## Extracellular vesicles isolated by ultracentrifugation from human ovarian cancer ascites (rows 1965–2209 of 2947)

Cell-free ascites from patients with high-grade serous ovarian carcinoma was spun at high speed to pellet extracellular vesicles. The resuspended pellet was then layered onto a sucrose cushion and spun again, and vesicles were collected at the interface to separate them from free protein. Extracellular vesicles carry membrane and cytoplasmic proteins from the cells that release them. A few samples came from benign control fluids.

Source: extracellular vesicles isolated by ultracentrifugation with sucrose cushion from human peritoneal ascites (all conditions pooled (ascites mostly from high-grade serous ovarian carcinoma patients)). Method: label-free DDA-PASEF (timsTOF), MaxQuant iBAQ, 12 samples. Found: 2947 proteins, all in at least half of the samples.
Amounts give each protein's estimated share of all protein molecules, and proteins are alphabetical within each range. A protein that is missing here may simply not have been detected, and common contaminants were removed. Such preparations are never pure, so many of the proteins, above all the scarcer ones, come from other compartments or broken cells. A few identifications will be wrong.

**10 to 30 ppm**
* ACP3, Prostatic acid phosphatase [P15309]
* ACTR1B, Beta-centractin [P42025]
* AIMP1, Aminoacyl tRNA synthase complex-interacting multifunctional protein 1 [Q12904]
* AKT1, RAC-alpha serine/threonine-protein kinase [P31749]
* ARPC5L, Actin-related protein 2/3 complex subunit 5-like protein [Q9BPX5]
* BAX, Apoptosis regulator BAX [Q07812]
* BTD, Biotinidase [P43251]
* CALHM2, Calcium homeostasis modulator protein 2 [Q9HA72]
* CAST, Calpastatin [P20810]
* CD33, Myeloid cell surface antigen CD33 [P20138]
* CDH11, Cadherin-11 [P55287]
* CLCC1, Chloride channel CLIC-like protein 1 [Q96S66]
* COL1A1, Collagen alpha-1(I) chain [P02452]
* COPS6, COP9 signalosome complex subunit 6 [Q7L5N1]
* CRYZ, Quinone oxidoreductase [Q08257]
* CUL5, Cullin-5 [Q93034]
* CYP17A1, Steroid 17-alpha-hydroxylase/17,20 lyase [P05093]
* CYP7B1, Cytochrome P450 7B1 [O75881]
* DBN1, Drebrin [Q16643]
* DIP2B, Disco-interacting protein 2 homolog B [Q9P265]
* DLAT, Dihydrolipoyllysine-residue acetyltransferase component of pyruvate dehydrogenase complex, mitochondrial [P10515]
* DLST, Dihydrolipoyllysine-residue succinyltransferase component of 2-oxoglutarate dehydrogenase complex, mitochondrial [P36957]
* DOK1, Docking protein 1 [Q99704]
* DSC2, Desmocollin-2 [Q02487]
* ECHS1, Enoyl-CoA hydratase, mitochondrial [P30084]
* ELMO2, Engulfment and cell motility protein 2 [Q96JJ3]
* EMILIN1, EMILIN-1 [Q9Y6C2]
* EMILIN2, EMILIN-2 [Q9BXX0]
* ENPP1, Ectonucleotide pyrophosphatase/phosphodiesterase family member 1 [P22413]
* EPS15, Epidermal growth factor receptor substrate 15 [P42566]
* ERLEC1, Endoplasmic reticulum lectin 1 [Q96DZ1]
* F11, Coagulation factor XI [P03951]
* FAM120A, Constitutive coactivator of PPAR-gamma-like protein 1 [Q9NZB2]
* FKBP10, Peptidyl-prolyl cis-trans isomerase FKBP10 [Q96AY3]
* FMNL2, Formin-like protein 2 [Q96PY5]
* GIMAP5, GTPase IMAP family member 5 [Q96F15]
* GMFG, Glia maturation factor gamma [O60234]
* GMPPA, Mannose-1-phosphate guanylyltransferase regulatory subunit alpha [Q96IJ6]
* HCLS1, Hematopoietic lineage cell-specific protein [P14317]
* HSD17B10, 3-hydroxyacyl-CoA dehydrogenase type-2 [Q99714]
* HSPA2, Heat shock-related 70 kDa protein 2 [P54652]
* HSPA9, Stress-70 protein, mitochondrial [P38646]
* ISOC1, Isochorismatase domain-containing protein 1 [Q96CN7]
* ITGA1, Integrin alpha-1 [P56199]
* ITPA, Inosine triphosphate pyrophosphatase [Q9BY32]
* KIRREL1, Kin of IRRE-like protein 1 [Q96J84]
* LAMC1, Laminin subunit gamma-1 [P11047]
* LARS1, Leucine--tRNA ligase, cytoplasmic [Q9P2J5]
* MBLAC2, Acyl-coenzyme A thioesterase MBLAC2 [Q68D91]
* MTHFD1, C-1-tetrahydrofolate synthase, cytoplasmic [P11586]
* MUC4, Mucin-4 [Q99102]
* MYL1, Myosin light chain 1/3, skeletal muscle isoform [P05976]
* MYRF, Myelin regulatory factor [Q9Y2G1]
* NDUFA5, NADH dehydrogenase [ubiquinone] 1 alpha subcomplex subunit 5 [Q16718]
* NDUFS1, NADH-ubiquinone oxidoreductase 75 kDa subunit, mitochondrial [P28331]
* NNT, NAD(P) transhydrogenase, mitochondrial [Q13423]
* NT5C2, Cytosolic purine 5'-nucleotidase [P49902]
* OCIAD1, OCIA domain-containing protein 1 [Q9NX40]
* PAFAH1B3, Platelet-activating factor acetylhydrolase IB subunit alpha1 [Q15102]
* PI4K2A, Phosphatidylinositol 4-kinase type 2-alpha [Q9BTU6]
* PITHD1, PITH domain-containing protein 1 [Q9GZP4]
* PLCD3, 1-phosphatidylinositol 4,5-bisphosphate phosphodiesterase delta-3 [Q8N3E9]
* PLPP3, Phospholipid phosphatase 3 [O14495]
* PPP1R7, Protein phosphatase 1 regulatory subunit 7 [Q15435]
* PPT1, Palmitoyl-protein thioesterase 1 [P50897]
* PREP, Prolyl endopeptidase [P48147]
* PRG4, Proteoglycan 4 [Q92954]
* PSMB6, Proteasome subunit beta type-6 [P28072]
* PSMC1, 26S proteasome regulatory subunit 4 [P62191]
* PSMD4, 26S proteasome non-ATPase regulatory subunit 4 [P55036]
* RAB7B, Ras-related protein Rab-7b [Q96AH8]
* RIPOR1, Rho family-interacting cell polarization regulator 1 [Q6ZS17]
* SASH3, SAM and SH3 domain-containing protein 3 [O75995]
* SCFD1, Sec1 family domain-containing protein 1 [Q8WVM8]
* SEC24C, Protein transport protein Sec24C [P53992]
* SEPTIN6, Septin-6 [Q14141]
* SERBP1, SERPINE1 mRNA-binding protein 1 [Q8NC51]
* SIT1, Signaling threshold-regulating transmembrane adapter 1 [Q9Y3P8]
* SLC16A2, Monocarboxylate transporter 8 [P36021]
* SLC16A4, Monocarboxylate transporter 5 [O15374]
* SLC27A3, Long-chain fatty acid transport protein 3 [Q5K4L6]
* SNAP25, Synaptosomal-associated protein 25 [P60880]
* SNX17, Sorting nexin-17 [Q15036]
* STK26, Serine/threonine-protein kinase 26 [Q9P289]
* SYVN1, E3 ubiquitin-protein ligase synoviolin [Q86TM6]
* TOMM70, Mitochondrial import receptor subunit TOM70 [O94826]
* TRIP6, Thyroid receptor-interacting protein 6 [Q15654]
* TUBB4A, Tubulin beta-4A chain [P04350]
* TXNL1, Thioredoxin-like protein 1 [O43396]
* TYK2, Non-receptor tyrosine-protein kinase TYK2 [P29597]
* UBQLN2, Ubiquilin-2 [Q9UHD9]

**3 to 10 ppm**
* ACAA1, 3-ketoacyl-CoA thiolase, peroxisomal [P09110]
* ACHE, Acetylcholinesterase [P22303]
* ADD2, Beta-adducin [P35612]
* ADSL, Adenylosuccinate lyase [P30566]
* AGFG1, Arf-GAP domain and FG repeat-containing protein 1 [P52594]
* AGK, Acylglycerol kinase, mitochondrial [Q53H12]
* AGPS, Alkyldihydroxyacetonephosphate synthase, peroxisomal [O00116]
* ANP32B, Acidic leucine-rich nuclear phosphoprotein 32 family member B [Q92688]
* ARHGAP45, Rho GTPase-activating protein 45 [Q92619]
* ATRN, Attractin [O75882]
* BABAM2, BRISC and BRCA1-A complex member 2 [Q9NXR7]
* BANF1, Barrier-to-autointegration factor [O75531]
* BGN, Biglycan [P21810]
* BID, BH3-interacting domain death agonist [P55957]
* BIN1, Myc box-dependent-interacting protein 1 [O00499]
* BTN2A1, Butyrophilin subfamily 2 member A1 [Q7KYR7]
* C2CD5, C2 domain-containing protein 5 [Q86YS7]
* CCR5, C-C chemokine receptor type 5 [P51681]
* CD226, CD226 antigen [Q15762]
* CDA, Cytidine deaminase [P32320]
* CDK16, Cyclin-dependent kinase 16 [Q00536]
* CETP, Cholesteryl ester transfer protein [P11597]
* CHMP3, Charged multivesicular body protein 3 [Q9Y3E7]
* CLINT1, Clathrin interactor 1 [Q14677]
* CLN3, Battenin [Q13286]
* CNN3, Calponin-3 [Q15417]
* CORO7, Coronin-7 [P57737]
* CPT2, Carnitine O-palmitoyltransferase 2, mitochondrial [P23786]
* CRK, Adapter molecule crk [P46108]
* CRTAP, Cartilage-associated protein [O75718]
* CSF1R, Macrophage colony-stimulating factor 1 receptor [P07333]
* CSF2RA, Granulocyte-macrophage colony-stimulating factor receptor subunit alpha [P15509]
* CSK, Tyrosine-protein kinase CSK [P41240]
* CSNK1G3, Casein kinase I isoform gamma-3 [Q9Y6M4]
* CXCL12, Stromal cell-derived factor 1 [P48061]
* DDB1, DNA damage-binding protein 1 [Q16531]
* DHCR7, 7-dehydrocholesterol reductase [Q9UBM7]
* DHX9, ATP-dependent RNA helicase A [Q08211]
* DOK2, Docking protein 2 [O60496]
* DPYD, Dihydropyrimidine dehydrogenase [NADP(+)] [Q12882]
* DTX2, Probable E3 ubiquitin-protein ligase DTX2 [Q86UW9]
* DYNC1LI2, Cytoplasmic dynein 1 light intermediate chain 2 [O43237]
* DYSF, Dysferlin [O75923]
* EEF1E1, Eukaryotic translation elongation factor 1 epsilon-1 [O43324]
* EIF4G1, Eukaryotic translation initiation factor 4 gamma 1 [Q04637]
* EIF5, Eukaryotic translation initiation factor 5 [P55010]
* ERBIN, Erbin [Q96RT1]
* ERG28, Ergosterol biosynthetic protein 28 homolog [Q9UKR5]
* EVL, Ena/VASP-like protein [Q9UI08]
* EXOC2, Exocyst complex component 2 [Q96KP1]
* FAM234A, Protein FAM234A [Q9H0X4]
* FDPS, Farnesyl pyrophosphate synthase [P14324]
* FIBP, Acidic fibroblast growth factor intracellular-binding protein [O43427]
* FLRT3, Leucine-rich repeat transmembrane protein FLRT3 [Q9NZU0]
* FZD1, Frizzled-1 [Q9UP38]
* GFUS, GDP-L-fucose synthase [Q13630]
* GGH, Gamma-glutamyl hydrolase [Q92820]
* GGT1, Glutathione hydrolase 1 proenzyme [P19440]
* GIMAP4, GTPase IMAP family member 4 [Q9NUV9]
* GP1BB, Platelet glycoprotein Ib beta chain [P13224]
* GPC1, Glypican-1 [P35052]
* GSS, Glutathione synthetase [P48637]
* GUSB, Beta-glucuronidase [P08236]
* GYS1, Glycogen [starch] synthase, muscle [P13807]
* HARS1, Histidine--tRNA ligase, cytoplasmic [P12081]
* HDDC2, 5'-deoxynucleotidase HDDC2 [Q7Z4H3]
* HIDE1, Protein HIDE1 [A8MVS5]
* IFIT3, Interferon-induced protein with tetratricopeptide repeats 3 [O14879]
* IGLV8-61, Immunoglobulin lambda variable 8-61 [A0A075B6I0]
* IKBIP, Inhibitor of nuclear factor kappa-B kinase-interacting protein [Q70UQ0]
* IL1RN, Interleukin-1 receptor antagonist protein [P18510]
* IPO9, Importin-9 [Q96P70]
* KEL, Kell blood group glycoprotein [P23276]
* LEMD3, Inner nuclear membrane protein Man1 [Q9Y2U8]
* LILRB4, Leukocyte immunoglobulin-like receptor subfamily B member 4 [Q8NHJ6]
* LMNA, Prelamin-A/C [P02545]
* LPAR1, Lysophosphatidic acid receptor 1 [Q92633]
* LPP, Lipoma-preferred partner [Q93052]
* MAN1B1, Endoplasmic reticulum mannosyl-oligosaccharide 1,2-alpha-mannosidase [Q9UKM7]
* MAOA, Amine oxidase [flavin-containing] A [P21397]
* MAP2K2, Dual specificity mitogen-activated protein kinase kinase 2 [P36507]
* MAPK14, Mitogen-activated protein kinase 14 [Q16539]
* MCAM, Cell surface glycoprotein MUC18 [P43121]
* MFSD1, Lysosomal dipeptide transporter MFSD1 [Q9H3U5]
* MMP2, 72 kDa type IV collagenase [P08253]
* MVB12A, Multivesicular body subunit 12A [Q96EY5]
* MXRA5, Matrix-remodeling-associated protein 5 [Q9NR99]
* NDUFB5, NADH dehydrogenase [ubiquinone] 1 beta subcomplex subunit 5, mitochondrial [O43674]
* NDUFS3, NADH dehydrogenase [ubiquinone] iron-sulfur protein 3, mitochondrial [O75489]
* NEO1, Neogenin [Q92859]
* NF2, Merlin [P35240]
* NMT1/NMT2, Glycylpeptide N-tetradecanoyltransferase 1 [P30419]
* NQO1, NAD(P)H dehydrogenase [quinone] 1 [P15559]
* OAS1, 2'-5'-oligoadenylate synthase 1 [P00973]
* PGLYRP1, Peptidoglycan recognition protein 1 [O75594]
* PILRA, Paired immunoglobulin-like type 2 receptor alpha [Q9UKJ1]
* PLAT, Tissue-type plasminogen activator [P00750]
* PLEC, Plectin [Q15149]
* PLOD3, Multifunctional procollagen lysine hydroxylase and glycosyltransferase LH3 [O60568]
* PLXNB1, Plexin-B1 [O43157]
* PMM2, Phosphomannomutase 2 [O15305]
* PPIL1, Peptidyl-prolyl cis-trans isomerase-like 1 [Q9Y3C6]
* PPL, Periplakin [O60437]
* PRDX3, Thioredoxin-dependent peroxide reductase, mitochondrial [P30048]
* PRKCD, Protein kinase C delta type [Q05655]
* PROM2, Prominin-2 [Q8N271]
* PRPSAP2, Phosphoribosyl pyrophosphate synthase-associated protein 2 [O60256]
* PTPRE, Receptor-type tyrosine-protein phosphatase epsilon [P23469]
* QPRT, Nicotinate-nucleotide pyrophosphorylase [carboxylating] [Q15274]
* RAB12, Ras-related protein Rab-12 [Q6IQ22]
* RAP2A, Ras-related protein Rap-2a [P10114]
* RASA2, Ras GTPase-activating protein 2 [Q15283]
* RASAL3, RAS protein activator like-3 [Q86YV0]
* RIT1, GTP-binding protein Rit1 [Q92963]
* RNF14, E3 ubiquitin-protein ligase RNF14 [Q9UBS8]
* RUSF1, RUS family member 1 [Q96GQ5]
* S100P, Protein S100-P [P25815]
* SDC2, Syndecan-2 [P34741]
* SELENOP, Selenoprotein P [P49908]
* SELL, L-selectin [P14151]
* SH3GL1, Endophilin-A2 [Q99961]
* SHISA4, Protein shisa-4 [Q96DD7]
* SLC12A2, Solute carrier family 12 member 2 [P55011]
* SLC35B2, Adenosine 3'-phospho 5'-phosphosulfate transporter 1 [Q8TB61]
* SLC41A3, Solute carrier family 41 member 3 [Q96GZ6]
* SLC5A3, Sodium/myo-inositol cotransporter [P53794]
* SLC5A6, Sodium-dependent multivitamin transporter [Q9Y289]
* SLC9A9, Sodium/hydrogen exchanger 9 [Q8IVB4]
* SNRPD3, Small nuclear ribonucleoprotein Sm D3 [P62318]
* SOD3, Extracellular superoxide dismutase [Cu-Zn] [P08294]
* SPCS3, Signal peptidase complex subunit 3 [P61009]
* SPTLC2, Serine palmitoyltransferase 2 [O15270]
* SQSTM1, Sequestosome-1 [Q13501]
* SRP14, Signal recognition particle 14 kDa protein [P37108]
* SRPRA, Signal recognition particle receptor subunit alpha [P08240]
* SSBP1, Single-stranded DNA-binding protein, mitochondrial [Q04837]
* STUB1, E3 ubiquitin-protein ligase CHIP [Q9UNE7]
* SULT1A1, Sulfotransferase 1A1 [P50225]
* SUN2, SUN domain-containing protein 2 [Q9UH99]
* TAOK3, Serine/threonine-protein kinase TAO3 [Q9H2K8]
* TIMM50, Mitochondrial import inner membrane translocase subunit TIM50 [Q3ZCQ8]
* TIPRL, TIP41-like protein [O75663]
* TMEM59, Transmembrane protein 59 [Q9BXS4]
* TMX2, Thioredoxin-related transmembrane protein 2 [Q9Y320]
* TREM1, Triggering receptor expressed on myeloid cells 1 [Q9NP99]
* TUBGCP2, Gamma-tubulin complex component 2 [Q9BSJ2]
* UFC1, Ubiquitin-fold modifier-conjugating enzyme 1 [Q9Y3C8]
* USP12/USP46, Ubiquitin carboxyl-terminal hydrolase 12 [O75317]
* VASN, Vasorin [Q6EMK4]
* VPS37C, Vacuolar protein sorting-associated protein 37C [A5D8V6]
* VPS4A, Vacuolar protein sorting-associated protein 4A [Q9UN37]
* VWA5A, von Willebrand factor A domain-containing protein 5A [O00534]
* YARS1, Tyrosine--tRNA ligase, cytoplasmic [P54577]
* ZDHHC5, Palmitoyltransferase ZDHHC5 [Q9C0B5]